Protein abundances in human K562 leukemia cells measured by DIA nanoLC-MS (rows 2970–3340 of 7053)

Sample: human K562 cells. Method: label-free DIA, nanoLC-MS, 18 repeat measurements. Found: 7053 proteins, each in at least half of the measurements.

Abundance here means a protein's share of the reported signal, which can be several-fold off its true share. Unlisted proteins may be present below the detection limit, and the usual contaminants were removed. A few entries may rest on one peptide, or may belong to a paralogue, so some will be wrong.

2970. NABP2 SOSS complex subunit B1  37 ppm
2971. SEC24B Protein transport protein Sec24B  37 ppm
2972. ARFGAP1 ADP-ribosylation factor GTPase-activating protein 1  37 ppm
2973. SPG21 Maspardin  37 ppm
2974. RMDN1 Regulator of microtubule dynamics protein 1  36 ppm
2975. DCTN3 Dynactin subunit 3  36 ppm
2976. ERO1A ERO1-like protein alpha  36 ppm
2977. GTF3C4 General transcription factor 3C polypeptide 4  36 ppm
2978. NCBP3 Nuclear cap-binding protein subunit 3  36 ppm
2979. UBE2Z Ubiquitin-conjugating enzyme E2 Z  36 ppm
2980. BTF3 Transcription factor BTF3  36 ppm
2981. SDF4 45 kDa calcium-binding protein  36 ppm
2982. PHRF1 PHD and RING finger domain-containing protein 1  36 ppm
2983. MAD2L2 Mitotic spindle assembly checkpoint protein MAD2B  36 ppm
2984. FAM114A2 Protein FAM114A2  36 ppm
2985. NAPRT Nicotinate phosphoribosyltransferase  36 ppm
2986. AP2A2 AP-2 complex subunit alpha-2  36 ppm
2987. MEN1 Menin  36 ppm
2988. MAP7D1 MAP7 domain-containing protein 1  36 ppm
2989. BTAF1 TATA-binding protein-associated factor 172  36 ppm
2990. TMX1 Thioredoxin-related transmembrane protein 1  36 ppm
2991. ABCD3 ATP-binding cassette sub-family D member 3  36 ppm
2992. RWDD1 RWD domain-containing protein 1  36 ppm
2993. NAF1 H/ACA ribonucleoprotein complex non-core subunit NAF1  36 ppm
2994. ARID2 AT-rich interactive domain-containing protein 2  36 ppm
2995. ISG20L2 Interferon-stimulated 20 kDa exonuclease-like 2  36 ppm
2996. SYF2 Pre-mRNA-splicing factor SYF2  36 ppm
2997. TLE3 Transducin-like enhancer protein 3  36 ppm
2998. NCK2 Cytoplasmic protein NCK2  36 ppm
2999. ANAPC1 Anaphase-promoting complex subunit 1  36 ppm
3000. CEP44 Centrosomal protein of 44 kDa  36 ppm
3001. NR2F2 COUP transcription factor 2  36 ppm
3002. ATAD2 ATPase family AAA domain-containing protein 2  36 ppm
3003. ACSL4 Long-chain-fatty-acid--CoA ligase 4  36 ppm
3004. NHLRC2 NHL repeat-containing protein 2  36 ppm
3005. MRPL14 Large ribosomal subunit protein uL14m  36 ppm
3006. ZNHIT2 Zinc finger HIT domain-containing protein 2  36 ppm
3007. CDC27 Cell division cycle protein 27 homolog  36 ppm
3008. IKBKG NF-kappa-B essential modulator  36 ppm
3009. STX12 Syntaxin-12  36 ppm
3010. EHMT2 Histone-lysine N-methyltransferase EHMT2  36 ppm
3011. DNAJC12 DnaJ homolog subfamily C member 12  36 ppm
3012. CCNB2 G2/mitotic-specific cyclin-B2  36 ppm
3013. RBM6 RNA-binding protein 6  36 ppm
3014. TBC1D23 TBC1 domain family member 23  36 ppm
3015. L3MBTL2 Lethal(3)malignant brain tumor-like protein 2  36 ppm
3016. NUCB2 Nucleobindin-2  36 ppm
3017. MTMR1 Phosphatidylinositol-3-phosphate phosphatase MTMR1  36 ppm
3018. SUMF2 Inactive C-alpha-formylglycine-generating enzyme 2  36 ppm
3019. NOMO2 BOS complex subunit NOMO2  36 ppm
3020. RNF14 E3 ubiquitin-protein ligase RNF14  35 ppm
3021. ERBIN Erbin  35 ppm
3022. SAMD1 Sterile alpha motif domain-containing protein 1  35 ppm
3023. CUSTOS Protein CUSTOS  35 ppm
3024. POP1 Ribonucleases P/MRP protein subunit POP1  35 ppm
3025. NDUFB9 NADH dehydrogenase [ubiquinone] 1 beta subcomplex subunit 9  35 ppm
3026. TAOK3 Serine/threonine-protein kinase TAO3  35 ppm
3027. CEP170 Centrosomal protein of 170 kDa  35 ppm
3028. MTA3 Metastasis-associated protein MTA3  35 ppm
3029. GRB10 Growth factor receptor-bound protein 10  35 ppm
3030. PAPOLA Poly(A) polymerase alpha  35 ppm
3031. DCXR L-xylulose reductase  35 ppm
3032. ARMC8 Armadillo repeat-containing protein 8  35 ppm
3033. ASCC2 Activating signal cointegrator 1 complex subunit 2  35 ppm
3034. SRPRB Signal recognition particle receptor subunit beta  35 ppm
3035. NOPCHAP1 NOP protein chaperone 1  35 ppm
3036. GATB Glutamyl-tRNA(Gln) amidotransferase subunit B, mitochondrial  35 ppm
3037. MAPK3 Mitogen-activated protein kinase 3  35 ppm
3038. TXNDC9 Thioredoxin domain-containing protein 9  35 ppm
3039. CDKN2AIP CDKN2A-interacting protein  35 ppm
3040. GOSR1 Golgi SNAP receptor complex member 1  35 ppm
3041. DNAJB4 DnaJ homolog subfamily B member 4  35 ppm
3042. MCCC2 Methylcrotonoyl-CoA carboxylase beta chain, mitochondrial  35 ppm
3043. RAB11A Ras-related protein Rab-11A  35 ppm
3044. UBA3 NEDD8-activating enzyme E1 catalytic subunit  35 ppm
3045. ZMYM3 Zinc finger MYM-type protein 3  35 ppm
3046. COMMD9 COMM domain-containing protein 9  35 ppm
3047. C12orf57 Protein C10  35 ppm
3048. KCTD5 BTB/POZ domain-containing protein KCTD5  35 ppm
3049. CHAF1A Chromatin assembly factor 1 subunit A  35 ppm
3050. MLLT1 Protein ENL  35 ppm
3051. NEK9 Serine/threonine-protein kinase Nek9  35 ppm
3052. GNAI3 Guanine nucleotide-binding protein G(i) subunit alpha-3  35 ppm
3053. TRA2B Transformer-2 protein homolog beta  35 ppm
3054. CHCHD7 Coiled-coil-helix-coiled-coil-helix domain-containing protein 7  35 ppm
3055. CHEK1 Serine/threonine-protein kinase Chk1  35 ppm
3056. UFL1 E3 UFM1-protein ligase 1  35 ppm
3057. NRF1 Nuclear respiratory factor 1  35 ppm
3058. ARMC10 Armadillo repeat-containing protein 10  35 ppm
3059. NDUFS5 NADH dehydrogenase [ubiquinone] iron-sulfur protein 5  35 ppm
3060. HDAC6 Protein deacetylase HDAC6  34 ppm
3061. NDOR1 NADPH-dependent diflavin oxidoreductase 1  34 ppm
3062. CCS Copper chaperone for superoxide dismutase  34 ppm
3063. SLBP Histone RNA hairpin-binding protein  34 ppm
3064. NDUFA12 NADH dehydrogenase [ubiquinone] 1 alpha subcomplex subunit 12  34 ppm
3065. NES Nestin  34 ppm
3066. ZNF593 Zinc finger protein 593  34 ppm
3067. TMED2 Transmembrane emp24 domain-containing protein 2  34 ppm
3068. ACSM3 Acyl-coenzyme A synthetase ACSM3, mitochondrial  34 ppm
3069. CT55 Cancer/testis antigen 55  34 ppm
3070. DCTD Deoxycytidylate deaminase  34 ppm
3071. BRD8 Bromodomain-containing protein 8  34 ppm
3072. GTPBP1 GTP-binding protein 1  34 ppm
3073. DERL1 Derlin-1  34 ppm
3074. MTCH1 Mitochondrial carrier homolog 1  34 ppm
3075. CNOT7 CCR4-NOT transcription complex subunit 7  34 ppm
3076. RAD51 DNA repair protein RAD51 homolog 1  34 ppm
3077. NCBP2AS2 Protein NCBP2AS2  34 ppm
3078. PRPSAP1 Phosphoribosyl pyrophosphate synthase-associated protein 1  34 ppm
3079. SEC23IP SEC23-interacting protein  34 ppm
3080. SLC7A1 High affinity cationic amino acid transporter 1  34 ppm
3081. ALKBH5 RNA demethylase ALKBH5  34 ppm
3082. MYCBP2 E3 ubiquitin-protein ligase MYCBP2  34 ppm
3083. TDP2 Tyrosyl-DNA phosphodiesterase 2  34 ppm
3084. PEX19 Peroxisomal biogenesis factor 19  34 ppm
3085. ZNG1B Zinc-regulated GTPase metalloprotein activator 1B  34 ppm
3086. SHPK Sedoheptulokinase  34 ppm
3087. AKR1C2 Aldo-keto reductase family 1 member C2  34 ppm
3088. MRPS10 Small ribosomal subunit protein uS10m  34 ppm
3089. NKAP NF-kappa-B-activating protein  34 ppm
3090. HEATR3 HEAT repeat-containing protein 3  34 ppm
3091. RAB13 Ras-related protein Rab-13  34 ppm
3092. SCYL2 SCY1-like protein 2  34 ppm
3093. MRM1 rRNA methyltransferase 1, mitochondrial  34 ppm
3094. HMMR Hyaluronan mediated motility receptor  34 ppm
3095. RBM38 RNA-binding protein 38  34 ppm
3096. GIT1 ARF GTPase-activating protein GIT1  34 ppm
3097. CPPED1 Serine/threonine-protein phosphatase CPPED1  34 ppm
3098. ARHGDIB Rho GDP-dissociation inhibitor 2  34 ppm
3099. ANXA3 Annexin A3  34 ppm
3100. ANKZF1 tRNA endonuclease ANKZF1  34 ppm
3101. HSDL1 Inactive hydroxysteroid dehydrogenase-like protein 1  34 ppm
3102. RIMOC1 RAB7A-interacting MON1-CCZ1 complex subunit 1  34 ppm
3103. ORC4 Origin recognition complex subunit 4  33 ppm
3104. KIF16B Kinesin-like protein KIF16B  33 ppm
3105. CCNA2 Cyclin-A2  33 ppm
3106. INTS14 Integrator complex subunit 14  33 ppm
3107. NEDD4L E3 ubiquitin-protein ligase NEDD4-like  33 ppm
3108. PLS1 Plastin-1  33 ppm
3109. TRIM4 E3 ubiquitin-protein ligase TRIM4  33 ppm
3110. Mgu Uroporphyrinogen-III synthase  33 ppm
3111. FAM78A Protein FAM78A  33 ppm
3112. ARGLU1 Arginine and glutamate-rich protein 1  33 ppm
3113. MTFP1 Mitochondrial fission process protein 1  33 ppm
3114. PHF3 PHD finger protein 3  33 ppm
3115. EML2 Echinoderm microtubule-associated protein-like 2  33 ppm
3116. PPT2 Lysosomal thioesterase PPT2  33 ppm
3117. EXOC1 Exocyst complex component 1  33 ppm
3118. ARID1B AT-rich interactive domain-containing protein 1B  33 ppm
3119. TST Thiosulfate sulfurtransferase  33 ppm
3120. CLCC1 Chloride channel CLIC-like protein 1  33 ppm
3121. MRPS33 Small ribosomal subunit protein mS33  33 ppm
3122. ASCC1 Activating signal cointegrator 1 complex subunit 1  33 ppm
3123. ACAP2 Arf-GAP with coiled-coil, ANK repeat and PH domain-containing protein 2  33 ppm
3124. LSS Lanosterol synthase  33 ppm
3125. EXOSC3 Exosome complex component RRP40  33 ppm
3126. SPRYD7 SPRY domain-containing protein 7  33 ppm
3127. ABHD10 Palmitoyl-protein thioesterase ABHD10, mitochondrial  33 ppm
3128. MRPL20 Large ribosomal subunit protein bL20m  33 ppm
3129. CTNNA1 Catenin alpha-1  33 ppm
3130. SPR Sepiapterin reductase  33 ppm
3131. PHF23 PHD finger protein 23  33 ppm
3132. FADS1 Acyl-CoA (8-3)-desaturase  33 ppm
3133. RSF1 Remodeling and spacing factor 1  33 ppm
3134. BOD1L1 Biorientation of chromosomes in cell division protein 1-like 1  33 ppm
3135. CHML Rab proteins geranylgeranyltransferase component A 2  33 ppm
3136. PNISR Arginine/serine-rich protein PNISR  33 ppm
3137. PIK3C3 Phosphatidylinositol 3-kinase catalytic subunit type 3  33 ppm
3138. ARID3B AT-rich interactive domain-containing protein 3B  33 ppm
3139. MNAT1 CDK-activating kinase assembly factor MAT1  33 ppm
3140. C11orf68 UPF0696 protein C11orf68  33 ppm
3141. SDAD1 Protein SDA1 homolog  33 ppm
3142. PALS2 Protein PALS2  33 ppm
3143. PTCD1 Pentatricopeptide repeat-containing protein 1, mitochondrial  33 ppm
3144. CSNK1D Casein kinase I isoform delta  33 ppm
3145. PHAX Phosphorylated adapter RNA export protein  32 ppm
3146. RPS6KB1 Ribosomal protein S6 kinase beta-1  32 ppm
3147. SEC24A Protein transport protein Sec24A  32 ppm
3148. CDK11A Cyclin-dependent kinase 11A  32 ppm
3149. BLOC1S4 Biogenesis of lysosome-related organelles complex 1 subunit 4  32 ppm
3150. SIRT6 NAD-dependent protein deacylase sirtuin-6  32 ppm
3151. CORO2A Coronin-2A  32 ppm
3152. MAP2K7 Dual specificity mitogen-activated protein kinase kinase 7  32 ppm
3153. TCAF1 TRPM8 channel-associated factor 1  32 ppm
3154. TMEM11 Transmembrane protein 11, mitochondrial  32 ppm
3155. CIAO2B Cytosolic iron-sulfur assembly component 2B  32 ppm
3156. CHTOP Chromatin target of PRMT1 protein  32 ppm
3157. PARG Poly(ADP-ribose) glycohydrolase  32 ppm
3158. MAP3K20 Mitogen-activated protein kinase kinase kinase 20  32 ppm
3159. APOOL MICOS complex subunit MIC27  32 ppm
3160. DAD1 Dolichyl-diphosphooligosaccharide--protein glycosyltransferase subunit DAD1  32 ppm
3161. TSEN34 tRNA-splicing endonuclease subunit Sen34  32 ppm
3162. KCNAB2 Voltage-gated potassium channel subunit beta-2  32 ppm
3163. CCDC43 Coiled-coil domain-containing protein 43  32 ppm
3164. BCS1L Mitochondrial chaperone BCS1  32 ppm
3165. UPF2 Regulator of nonsense transcripts 2  32 ppm
3166. GLRX5 Glutaredoxin-related protein 5, mitochondrial  32 ppm
3167. TRIM24 Transcription intermediary factor 1-alpha  32 ppm
3168. ACTR10 Actin-related protein 10  32 ppm
3169. F11R Junctional adhesion molecule A  32 ppm
3170. RIOX1 Ribosomal oxygenase 1  32 ppm
3171. FCF1 rRNA-processing protein FCF1 homolog  32 ppm
3172. RCOR3 REST corepressor 3  32 ppm
3173. POLR3K DNA-directed RNA polymerase III subunit RPC10  32 ppm
3174. DHX37 Probable ATP-dependent RNA helicase DHX37  32 ppm
3175. TRIAP1 TP53-regulated inhibitor of apoptosis 1  32 ppm
3176. CCDC51 Mitochondrial potassium channel  32 ppm
3177. PITPNA Phosphatidylinositol transfer protein alpha isoform  32 ppm
3178. TXNIP Thioredoxin-interacting protein  32 ppm
3179. ICAM2 Intercellular adhesion molecule 2  32 ppm
3180. SPTAN1 Spectrin alpha chain, non-erythrocytic 1  32 ppm
3181. CRYZL1 Quinone oxidoreductase-like protein 1  32 ppm
3182. AP3M1 AP-3 complex subunit mu-1  32 ppm
3183. RBM19 Probable RNA-binding protein 19  32 ppm
3184. ELP4 Elongator complex protein 4  32 ppm
3185. PLRG1 Pleiotropic regulator 1  32 ppm
3186. MORC2 ATPase MORC2  32 ppm
3187. GGH Gamma-glutamyl hydrolase  32 ppm
3188. PDK1 [Pyruvate dehydrogenase (acetyl-transferring)] kinase isozyme 1, mitochondrial  32 ppm
3189. MAPKAPK2 MAP kinase-activated protein kinase 2  32 ppm
3190. LMAN1 Protein ERGIC-53  32 ppm
3191. DHCR24 Delta(24)-sterol reductase  32 ppm
3192. TRAPPC4 Trafficking protein particle complex subunit 4  32 ppm
3193. MZT2A Mitotic-spindle organizing protein 2A  32 ppm
3194. TOX4 TOX high mobility group box family member 4  32 ppm
3195. SNX4 Sorting nexin-4  31 ppm
3196. DDT D-dopachrome decarboxylase  31 ppm
3197. GMEB1 Glucocorticoid modulatory element-binding protein 1  31 ppm
3198. PIR Pirin  31 ppm
3199. TRIM21 E3 ubiquitin-protein ligase TRIM21  31 ppm
3200. NFKBIE NF-kappa-B inhibitor epsilon  31 ppm
3201. RINT1 RAD50-interacting protein 1  31 ppm
3202. ARHGEF7 Rho guanine nucleotide exchange factor 7  31 ppm
3203. WDR89 WD repeat-containing protein 89  31 ppm
3204. PDCD4 Programmed cell death protein 4  31 ppm
3205. STX4 Syntaxin-4  31 ppm
3206. MCAT Malonyl-CoA-acyl carrier protein transacylase, mitochondrial  31 ppm
3207. WNK1 Serine/threonine-protein kinase WNK1  31 ppm
3208. DUS2 tRNA-dihydrouridine(20) synthase [NAD(P)+]-like  31 ppm
3209. USP8 Ubiquitin carboxyl-terminal hydrolase 8  31 ppm
3210. KDM5C Lysine-specific demethylase 5C  31 ppm
3211. HDAC3 Histone deacetylase 3  31 ppm
3212. DGCR8 Microprocessor complex subunit DGCR8  31 ppm
3213. SIPA1 Signal-induced proliferation-associated protein 1  31 ppm
3214. DNAJC21 DnaJ homolog subfamily C member 21  31 ppm
3215. POU2F1 POU domain, class 2, transcription factor 1  31 ppm
3216. PPP1R10 Serine/threonine-protein phosphatase 1 regulatory subunit 10  31 ppm
3217. BET1L BET1-like protein  31 ppm
3218. COX6C Cytochrome c oxidase subunit 6C  31 ppm
3219. SETD3 Actin-histidine N-methyltransferase  31 ppm
3220. STXBP4 Syntaxin-binding protein 4  31 ppm
3221. MGST1 Microsomal glutathione S-transferase 1  31 ppm
3222. CSNK1E Casein kinase I isoform epsilon  31 ppm
3223. FBXW5 F-box/WD repeat-containing protein 5  31 ppm
3224. PPP3R1 Calcineurin subunit B type 1  31 ppm
3225. MRPL27 Large ribosomal subunit protein bL27m  31 ppm
3226. ARHGAP18 Rho GTPase-activating protein 18  31 ppm
3227. CTSH Pro-cathepsin H  31 ppm
3228. CHEK2 Serine/threonine-protein kinase Chk2  31 ppm
3229. PINX1 PIN2/TERF1-interacting telomerase inhibitor 1  31 ppm
3230. SLC30A1 Proton-coupled zinc antiporter SLC30A1  31 ppm
3231. HERC4 Probable E3 ubiquitin-protein ligase HERC4  31 ppm
3232. ADD3 Gamma-adducin  31 ppm
3233. RPE Ribulose-phosphate 3-epimerase  31 ppm
3234. DYNLT1 Dynein light chain Tctex-type 1  31 ppm
3235. HIRA Protein HIRA  31 ppm
3236. RBM15B Putative RNA-binding protein 15B  31 ppm
3237. NUCB1 Nucleobindin-1  31 ppm
3238. TSC22D4 TSC22 domain family protein 4  31 ppm
3239. ERVK3-1 Endogenous retrovirus group K3 member 1  31 ppm
3240. SERPINF1 Pigment epithelium-derived factor  31 ppm
3241. NAB2 NGFI-A-binding protein 2  31 ppm
3242. SHMT1 Serine hydroxymethyltransferase, cytosolic  31 ppm
3243. ARFIP2 Arfaptin-2  31 ppm
3244. HS2ST1 Heparan sulfate 2-O-sulfotransferase 1  31 ppm
3245. GTF3C2 General transcription factor 3C polypeptide 2  31 ppm
3246. MARK2 Serine/threonine-protein kinase MARK2  31 ppm
3247. ANLN Anillin  31 ppm
3248. ESYT2 Extended synaptotagmin-2  31 ppm
3249. FARS2 Phenylalanine--tRNA ligase, mitochondrial  30 ppm
3250. KDM2B Lysine-specific demethylase 2B  30 ppm
3251. VIRMA Protein virilizer homolog  30 ppm
3252. XPO6 Exportin-6  30 ppm
3253. AKAP8 A-kinase anchor protein 8  30 ppm
3254. VPS51 Vacuolar protein sorting-associated protein 51 homolog  30 ppm
3255. DMXL1 DmX-like protein 1  30 ppm
3256. CCNH Cyclin-H  30 ppm
3257. CCDC22 Coiled-coil domain-containing protein 22  30 ppm
3258. UQCC1 Ubiquinol-cytochrome c reductase complex assembly factor 1  30 ppm
3259. TAF9B Transcription initiation factor TFIID subunit 9B  30 ppm
3260. GLE1 mRNA export factor GLE1  30 ppm
3261. POLB DNA polymerase beta  30 ppm
3262. GNPNAT1 Glucosamine 6-phosphate N-acetyltransferase  30 ppm
3263. STAU2 Double-stranded RNA-binding protein Staufen homolog 2  30 ppm
3264. TTI1 TELO2-interacting protein 1 homolog  30 ppm
3265. SNX27 Sorting nexin-27  30 ppm
3266. FAM120A Constitutive coactivator of PPAR-gamma-like protein 1  30 ppm
3267. SFXN5 Sideroflexin-5  30 ppm
3268. TGFB1 Transforming growth factor beta-1 proprotein  30 ppm
3269. EXOC7 Exocyst complex component 7  30 ppm
3270. NDUFAF7 Protein arginine methyltransferase NDUFAF7, mitochondrial  30 ppm
3271. C1orf122 Uncharacterized protein C1orf122  30 ppm
3272. RPRD1A Regulation of nuclear pre-mRNA domain-containing protein 1A  30 ppm
3273. RPN2 Dolichyl-diphosphooligosaccharide--protein glycosyltransferase subunit 2  30 ppm
3274. TGS1 Trimethylguanosine synthase  30 ppm
3275. PLAA Phospholipase A-2-activating protein  30 ppm
3276. VAC14 Protein VAC14 homolog  30 ppm
3277. CRNKL1 Crooked neck-like protein 1  30 ppm
3278. GMPPB Mannose-1-phosphate guanylyltransferase catalytic subunit beta  30 ppm
3279. RPL39/RPL39P5 Large ribosomal subunit protein eL39  30 ppm
3280. ETNK1 Ethanolamine kinase 1  30 ppm
3281. DCTN4 Dynactin subunit 4  30 ppm
3282. IKZF1 DNA-binding protein Ikaros  30 ppm
3283. BRD7 Bromodomain-containing protein 7  30 ppm
3284. RNF25 E3 ubiquitin-protein ligase RNF25  30 ppm
3285. PLCB3 1-phosphatidylinositol 4,5-bisphosphate phosphodiesterase beta-3  30 ppm
3286. COPS8 COP9 signalosome complex subunit 8  30 ppm
3287. GUF1 Translation factor GUF1, mitochondrial  30 ppm
3288. GTPBP10 GTP-binding protein 10  30 ppm
3289. RSRC1 Serine/Arginine-related protein 53  30 ppm
3290. ACAD9 Complex I assembly factor ACAD9, mitochondrial  30 ppm
3291. WAC WW domain-containing adapter protein with coiled-coil  30 ppm
3292. EPN1 Epsin-1  30 ppm
3293. SUMO3 Small ubiquitin-related modifier 3  30 ppm
3294. ETHE1 Persulfide dioxygenase ETHE1, mitochondrial  30 ppm
3295. CCZ1B/CCZ1 Vacuolar fusion protein CCZ1 homolog B  30 ppm
3296. COX19 Cytochrome c oxidase assembly protein COX19  30 ppm
3297. SENP1 Sentrin-specific protease 1  30 ppm
3298. RBMX2 RNA-binding motif protein, X-linked 2  30 ppm
3299. PBRM1 Protein polybromo-1  30 ppm
3300. PTK2 Focal adhesion kinase 1  30 ppm
3301. HSF1 Heat shock factor protein 1  30 ppm
3302. CIZ1 Cip1-interacting zinc finger protein  30 ppm
3303. DOCK11 Dedicator of cytokinesis protein 11  30 ppm
3304. BMP2K BMP-2-inducible protein kinase  29 ppm
3305. TIMELESS Protein timeless homolog  29 ppm
3306. ATG7 Ubiquitin-like modifier-activating enzyme ATG7  29 ppm
3307. MECR Enoyl-[acyl-carrier-protein] reductase, mitochondrial  29 ppm
3308. NUDCD3 NudC domain-containing protein 3  29 ppm
3309. BNIP1 Vesicle transport protein SEC20  29 ppm
3310. GOLPH3L Golgi phosphoprotein 3-like  29 ppm
3311. SPTBN2 Spectrin beta chain, non-erythrocytic 2  29 ppm
3312. MYO1D Unconventional myosin-Id  29 ppm
3313. PTP4A2 Protein tyrosine phosphatase type IVA 2  29 ppm
3314. ITCH E3 ubiquitin-protein ligase Itchy homolog  29 ppm
3315. SNAPIN SNARE-associated protein Snapin  29 ppm
3316. KRI1 Protein KRI1 homolog  29 ppm
3317. CHMP7 Charged multivesicular body protein 7  29 ppm
3318. POGZ Pogo transposable element with ZNF domain  29 ppm
3319. BCL10 B-cell lymphoma/leukemia 10  29 ppm
3320. ARL2BP ADP-ribosylation factor-like protein 2-binding protein  29 ppm
3321. TNKS1BP1 182 kDa tankyrase-1-binding protein  29 ppm
3322. MED4 Mediator of RNA polymerase II transcription subunit 4  29 ppm
3323. MALSU1 Mitochondrial assembly of ribosomal large subunit protein 1  29 ppm
3324. JAGN1 Protein jagunal homolog 1  29 ppm
3325. ARPC3 Actin-related protein 2/3 complex subunit 3  29 ppm
3326. CSRP1 Cysteine and glycine-rich protein 1  29 ppm
3327. FN3KRP Ketosamine-3-kinase  29 ppm
3328. COX17 Cytochrome c oxidase copper chaperone  29 ppm
3329. POLA1 DNA polymerase alpha catalytic subunit  29 ppm
3330. RMND5A E3 ubiquitin-protein transferase RMND5A  29 ppm
3331. SEPSECS O-phosphoseryl-tRNA(Sec) selenium transferase  29 ppm
3332. ADISSP Adipose-secreted signaling protein  29 ppm
3333. UXT Protein UXT  29 ppm
3334. PCF11 Pre-mRNA cleavage complex 2 protein Pcf11  29 ppm
3335. ZNF385A Zinc finger protein 385A  29 ppm
3336. STX3 Syntaxin-3  29 ppm
3337. SNIP1 Smad nuclear-interacting protein 1  29 ppm
3338. TXN2 Thioredoxin, mitochondrial  29 ppm
3339. PLCG1 1-phosphatidylinositol 4,5-bisphosphate phosphodiesterase gamma-1  29 ppm
3340. ABRAXAS1 BRCA1-A complex subunit Abraxas 1  29 ppm